Title: asnS Asparagine--tRNA ligase in Escherichia coli

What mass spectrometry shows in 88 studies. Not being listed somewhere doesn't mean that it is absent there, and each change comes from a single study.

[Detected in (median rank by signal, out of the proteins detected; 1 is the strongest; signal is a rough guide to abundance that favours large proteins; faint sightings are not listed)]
- cultured cells (Escherichia coli with Piromyces finnis) | #82 of 1600 (1 study)
- cultured cells (Escherichia coli with Escherichia phage hildybeyeler) | #140 of 2400 (1 study)
- cultured cells (Escherichia coli with Escherichia virus T7) | #160 of 2700 (1 study)
- cultured cells | #160 of 1600 (73 studies, middle half 110 to 210)
- biofilm | #210 of 2100 (2 studies, 150 to 270)
- cultured cells (Escherichia coli with Eggerthella lenta) | #180 of 1300 (1 study)
- adhered cells | #160 of 1000 (1 study)
- SNU-C5 cells (Homo sapiens with Escherichia coli) | #3800 of 9100 (1 study)

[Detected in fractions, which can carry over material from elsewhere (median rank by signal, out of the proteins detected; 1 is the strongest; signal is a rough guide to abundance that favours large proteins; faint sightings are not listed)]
- cultured cells, 20S particles | #54 of 1100 (1 study)
- cultured cells, soluble fraction | #89 of 2100 (1 study)
- cultured cells, OOPS interphase | #78 of 1100 (1 study)
- culture medium (Escherichia phage lambda with Escherichia coli) | #100 of 1500 (1 study)
- cultured cells, 30S ribosomal particles | #98 of 1000 (1 study)
- cultured cells, 40S particles | #120 of 1000 (1 study)
- cultured cells, Tris-soluble fraction | #110 of 830 (1 study)
- cultured cells, membrane vesicles, gradient fraction 8 | #190 of 2000 (1 study)
- cultured cells, membrane vesicles | #170 of 1500 (1 study)
- cultured cells, membrane vesicles, gradient fraction 10 | #160 of 1100 (1 study)
- cultured cells, membrane vesicles, gradient fraction 7 | #260 of 2000 (1 study)
- cultured cells, ribosomes | #150 of 660 (1 study)
- cultured cells, insoluble fraction | #260 of 1900 (3 studies, 170 to 310)
- cultured cells, membrane vesicles, gradient fraction 11 | #280 of 1900 (1 study)
- colony biofilm, outer membrane and extracellular matrix | #160 of 610 (1 study)
- cultured cells, protein aggregates | #320 of 2400 (1 study)
- cultured cells, 50S ribosomal particles | #200 of 860 (1 study)
- cultured cells, inclusion bodies | #230 of 1100 (1 study)
- cultured cells, membranes | #300 of 2000 (1 study)
- cultured cells, membrane vesicles, gradient fraction 6 | #300 of 2000 (1 study)
- cultured cells, extracellular vesicles | #200 of 750 (1 study)
- cultured cells, soluble high molecular weight fraction | #360 of 1800 (1 study)
- cultured cells, membrane vesicles, gradient fraction 5 | #390 of 2000 (1 study)
- cultured cells, membrane vesicles, gradient fraction 3 | #390 of 1600 (1 study)
- cultured cells, membrane vesicles, gradient fraction 4 | #440 of 2000 (1 study)

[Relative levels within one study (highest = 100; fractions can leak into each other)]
- fractions of cultured cells: membrane vesicles, gradient fraction 8 100, membrane vesicles 92, membrane vesicles, gradient fraction 7 78, membrane vesicles, gradient fraction 10 77, down to membrane vesicles, gradient fraction 3 52
- fractions of cultured cells: Tris-soluble fraction 100, Tris/Triton X-100-soluble fraction 1

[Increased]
- Escherichia coli K-12 cells growing in LB | 90 min outgrowth vs stationary phase (0 min) | 1.7x (n=2)
- Escherichia coli K-12 MG1655 cells grown in Gutnick minimal medium and nitrogen-starved for 24 h | hfq deletion vs wild type | 1.6x (n=3)
- Escherichia coli cells grown in M9 minimal medium | glucose plus casamino acids vs glucose only, strain LY177 | 1.5x (n=3)
- human SNU-C5 colorectal cancer cells | EPEC-0 infection (2 h) vs uninfected | 5.3x (n=2)
- human SNU-C5 colorectal cancer cells | EPEC-1 infection (2 h) vs uninfected | 27x (n=2)
- human SNU-C5 colorectal cancer cells | EPEC-2 infection (2 h) vs uninfected | 21x (n=2)
- human SNU-C5 colorectal cancer cells | EPEC-1 TirAA infection (2 h) vs uninfected | 32x (n=2)

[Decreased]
- Escherichia coli K-12 MG1655 cells | L31 deletion vs wild type | 2x (n=3)
- OOPS interphase (protein-RNA adducts) from UV-cross-linked Escherichia coli K-12 DH5α cells grown in M9LB medium | exponential phase vs lag phase | 1.9x (n=3)
- Escherichia coli K-12 MG1655 cultures | 5x rnpA49 amplification vs rnpA49 parent, both at 30 C | 1.3x (n=2)

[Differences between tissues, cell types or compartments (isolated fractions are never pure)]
- Escherichia coli K-12 MG1655 cells grown in LB to early stationary phase | Tris/Triton X-100-soluble fraction vs Tris-soluble fraction | 110x lower (n=3)